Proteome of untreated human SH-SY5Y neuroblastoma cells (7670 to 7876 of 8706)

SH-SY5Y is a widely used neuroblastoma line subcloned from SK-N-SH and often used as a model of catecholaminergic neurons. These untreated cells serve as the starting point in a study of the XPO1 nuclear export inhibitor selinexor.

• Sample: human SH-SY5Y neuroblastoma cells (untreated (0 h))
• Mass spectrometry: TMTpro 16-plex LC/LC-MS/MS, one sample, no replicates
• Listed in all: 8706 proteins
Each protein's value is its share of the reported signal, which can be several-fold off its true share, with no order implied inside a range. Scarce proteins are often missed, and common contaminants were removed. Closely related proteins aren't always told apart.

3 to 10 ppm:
Ral guanine nucleotide dissociation stimulator (A0A2R8Y471); Histone deacetylase (A0A3B3IRV1); Monoacylglycerol lipase ABHD6 (ABHD6); Adenylate cyclase type 9 (ADCY9); Adipocyte enhancer-binding protein 1 (AEBP1); 1-acyl-sn-glycerol-3-phosphate acyltransferase epsilon (AGPAT5); Akirin-2 (AKIRIN2); Alpha-ketoglutarate-dependent dioxygenase alkB homolog 7, mitochondrial (ALKBH7); N-acetylglucosamine-6-phosphate deacetylase (AMDHD2); Amphiphysin (AMPH); Angiopoietin-related protein 2 (ANGPTL2); Anoctamin-5 (ANO5); AP-5 complex subunit mu-1 (AP5M1); Rho guanine nucleotide exchange factor 28 (ARHGEF28).
LisH domain-containing protein ARMC9 (ARMC9); ATP synthase protein 8 (ATP8); Ataxin-7 (ATXN7); Ataxin-7-like protein 1 (ATXN7L1); cDNA FLJ16244 fis, clone HCHON2000508, highly similar to TBC1 domain family member 2 (B3KY99); RNA 5'-monophosphate methyltransferase (BCDIN3D); BSD domain-containing protein 1 (BSDC1); Butyrophilin subfamily 3 member A3 (BTN3A3); Glycoprotein-N-acetylgalactosamine 3-beta-galactosyltransferase 1 (C1GALT1); Protein C1orf43 (C1orf43); Calcitonin gene-related peptide 1 (CALCA); Calcitonin gene-related peptide 2 (CALCB); Macrophage-capping protein (CAPG); N-acetylneuraminate (7)9-O-acetyltransferase (CASD1).
Zinc finger protein castor homolog 1 (CASZ1); Coiled-coil and C2 domain-containing protein 2A (CC2D2A); Serine-rich coiled-coil domain-containing protein 2 (CCSER2); Endosialin (CD248); CD99 antigen (CD99); Cyclin-dependent kinase 19 (CDK19); Cyclin-dependent kinase inhibitor 2A (CDKN2A); Chromatin remodeling regulator CECR2 (CECR2); Centromere protein T (CENPT); Centrosomal protein of 164 kDa (CEP164); Serine/threonine-protein kinase Chk2 (CHEK2); Cholinephosphotransferase 1 (CHPT1); Corepressor interacting with RBPJ 1 (CIR1); Cytoskeleton-associated protein 2-like (CKAP2L).
CAP-Gly domain-containing linker protein 4 (CLIP4); CCR4-NOT transcription complex subunit 6 (CNOT6); CCR4-NOT transcription complex subunit 6-like (CNOT6L); Collagen alpha-1(I) chain (COL1A1); Heme A synthase COX15 (COX15); Cytochrome c oxidase assembly protein COX20, mitochondrial (COX20); Centrosome and spindle pole-associated protein 1 (CSPP1); Pro-cathepsin H (CTSH); Cytoplasmic tRNA 2-thiolation protein 2 (CTU2); Disabled homolog 1 (DAB1); Dachshund homolog 2 (DACH2); DENN domain-containing protein 11 (DENND11); DET1 homolog (DET1); Deoxyguanosine kinase, mitochondrial (DGUOK).
DIS3-like exonuclease 1 (DIS3L); Disks large homolog 4 (DLG4); Zinc finger protein neuro-d4 (DPF1); Dymeclin (DYM); Ecto-NOX disulfide-thiol exchanger 1 (ENOX1); Exosome complex component RRP40 (EXOSC3); Coagulation factor X (F10); Protein FAM53C (FAM53C); Fanconi-associated nuclease 1 (FAN1); Fanconi anemia group C protein (FANCC); Fibrillin-1 (FBN1); Fibrillin-2 (FBN2); F-box/LRR-repeat protein 12 (FBXL12); L-fucose kinase (FCSK).
Forkhead box protein O3B (FOXO3B); Forkhead box protein O6 (FOXO6); Frizzled-2 (FZD2); Gamma-aminobutyric acid receptor subunit beta-3 (GABRB3); GRB2-associated and regulator of MAPK protein 2 (GAREM2); Golgi-associated kinase 1B (GASK1B); Growth/differentiation factor 15 (GDF15); DNA replication complex GINS protein PSF1 (GINS1); Beta-galactosidase-1-like protein 2 (GLB1L2); Protein GPR107 (GPR107); G-protein coupled receptor-associated sorting protein 1 (GPRASP1); Transcription initiation factor IIA subunit 1 (GTF2A1); General transcription factor IIH subunit 2 (GTF2H2); Glucoside xylosyltransferase 1 (GXYLT1).
RPOL4c domain-containing protein (H7C0S8); Serine/threonine-protein kinase haspin (HASPIN); Heme-binding protein 2 (HEBP2); Adenosine 5'-monophosphoramidase HINT3 (HINT3); Homeobox protein Hox-D10 (HOXD10); Hyccin 2 (HYCC2); Chromatin-remodeling ATPase INO80 (INO80); Inositol polyphosphate-5-phosphatase A (INPP5A); Inositol hexakisphosphate kinase 1 (IP6K1); Interleukin-1 receptor-associated kinase 1 (IRAK1); BTB/POZ domain-containing protein KCTD17 (KCTD17); Krueppel-like factor 12 (KLF12); Kelch-like protein 11 (KLHL11); Uncharacterized protein (LOC122526780).
Similar to sequence-specific single-stranded-DNA-binding protein (LOC401327); U6 snRNA-associated Sm-like protein LSm1 (LSM1); Mastermind-like protein 1 (MAML1); Target of rapamycin complex 2 subunit MAPKAP1 (MAPKAP1); E3 ubiquitin-protein ligase MARCHF11 (MARCHF11); Calcium uniporter regulatory subunit MCUb, mitochondrial (MCUB); Mediator of RNA polymerase II transcription subunit 31 (MED31); N(6)-adenosine-methyltransferase non-catalytic subunit METTL14 (METTL14); tRNA N(3)-cytidine methyltransferase METTL8, mitochondrial (METTL8); MPN domain-containing protein (MPND); 55 kDa erythrocyte membrane protein (MPP1); rRNA methyltransferase 1, mitochondrial (MRM1); Large ribosomal subunit protein mL42 (MRPL42); Peptide chain release factor 1-like, mitochondrial (MTRF1L).
Myosin light chain kinase, smooth muscle (MYLK); Myoneurin (MYNN); Arylamine N-acetyltransferase 1 (NAT1); Nebulette (NEBL); NFATC2-interacting protein (NFATC2IP); Nuclear factor of activated T-cells, cytoplasmic 3 (NFATC3); Nuclear transcription factor Y subunit beta (NFYB); Nucleoplasmin-2 (NPM2); Neuronal tyrosine-phosphorylated phosphoinositide-3-kinase adapter 1 (NYAP1); Optic atrophy 3 protein (OPA3); Oligophrenin-1 (OPHN1); Platelet-activating factor acetylhydrolase 2, cytoplasmic (PAFAH2); Palmdelphin (PALMD); Pantothenate kinase 2, mitochondrial (PANK2).
Pantothenate kinase 3 (PANK3); InaD-like protein (PATJ); Protocadherin alpha-11 (PCDHA11); Protocadherin beta-12 (PCDHB12); Protocadherin beta-2 (PCDHB2); Polycomb group RING finger protein 1 (PCGF1); Phosphatidylcholine transfer protein (PCTP); PDZ domain-containing protein 4 (PDZD4); Phagosome assembly factor 1 (PHAF1); Pleckstrin homology-like domain family B member 2 (PHLDB2); Phytanoyl-CoA dioxygenase, peroxisomal (PHYH); Phosphatidylinositol N-acetylglucosaminyltransferase subunit Q (PIGQ); Membrane-associated phosphatidylinositol transfer protein 2 (PITPNM2); DNA-directed RNA polymerase III subunit RPC7 (POLR3G).
Ribonuclease P protein subunit p20 (POP7); Protein phosphatase 1 regulatory inhibitor subunit 16B (PPP1R16B); PRELI domain containing protein 3B (PRELID3B); Sulfhydryl oxidase 1 (QSOX1); Rab11 family-interacting protein 5 (RAB11FIP5); Ras-related protein Rab-32 (RAB32); Rab-3A-interacting protein (RAB3IP); DNA repair and recombination protein RAD54-like (RAD54L); Rap guanine nucleotide exchange factor 1 (RAPGEF1); SCAN-related protein RAZ1 (RAZ1); Receptor expression-enhancing protein 6 (REEP6); Retroelement silencing factor 1 (RESF1); Inactive rhomboid protein 2 (RHBDF2); Ribonuclease P protein subunit p40 (RPP40).
Regulator of telomere elongation helicase 1 (RTEL1); Retrotransposon Gag-like protein 8A (RTL8A); AP-4 complex accessory subunit RUSC2 (RUSC2); SEC14-like protein 2 (SEC14L2); Semaphorin-4G (SEMA4G); Neuroserpin (SERPINI1); N-lysine methyltransferase SETD6 (SETD6); Shugoshin 2 (SGO2); Small G protein signaling modulator 1 (SGSM1); NAD-dependent protein deacetylase sirtuin-3, mitochondrial (SIRT3); Solute carrier family 12 member 7 (SLC12A7); Peroxisomal membrane protein PMP34 (SLC25A17); Solute carrier family 25 member 36 (SLC25A36); Ankyrin repeat domain-containing protein SOWAHC (SOWAHC).
CST complex subunit STN1 (STN1); STE20-related kinase adapter protein alpha (STRADA); Suppressor of fused homolog (SUFU); Histone-lysine N-methyltransferase SUV39H1 (SUV39H1); TATA box-binding protein-associated factor RNA polymerase I subunit D (TAF1D); tRNA (guanosine(18)-2'-O)-methyltransferase TARBP1 (TARBP1); Transcription elongation factor A protein-like 1 (TCEAL1); Delta(14)-sterol reductase TM7SF2 (TM7SF2); Transmembrane and coiled-coil domain protein 3 (TMCC3); Transmembrane protein 132A (TMEM132A); Transmembrane protein 237 (TMEM237); Thiopurine S-methyltransferase (TPMT); Thyroid peroxidase (TPO); TRAF-type zinc finger domain-containing protein 1 (TRAFD1).
Trafficking protein particle complex subunit 14 (TRAPPC14); Tripartite motif-containing protein 67 (TRIM67); Tastin (TROAP); Short transient receptor potential channel 4-associated protein (TRPC4AP); Tau-tubulin kinase 2 (TTBK2); E3 ubiquitin-protein ligase UBR3 (UBR3); Uridine-cytidine kinase 1 (UCK1); Regulator of nonsense transcripts 3A (UPF3A); von Willebrand factor A domain-containing protein 5B2 (VWA5B2); Solute carrier family 53 member 1 (XPR1); Probable splicing factor YJU2B (YJU2B); Zinc finger and BTB domain-containing protein 1 (ZBTB1); Zinc finger and BTB domain-containing protein 24 (ZBTB24); Zinc finger and BTB domain-containing protein 38 (ZBTB38).
Zinc finger and BTB domain-containing protein 45 (ZBTB45); Zinc finger CCHC domain-containing protein 9 (ZCCHC9); Zinc finger protein 518A (ZNF518A); Zinc finger protein 556 (ZNF556); Zinc finger protein 574 (ZNF574); Zinc finger protein 608 (ZNF608); Zinc finger protein 691 (ZNF691); Zinc finger protein 704 (ZNF704); Zinc finger protein 827 (ZNF827); Zinc finger protein 835 (ZNF835); Zinc finger protein 850 (ZNF850).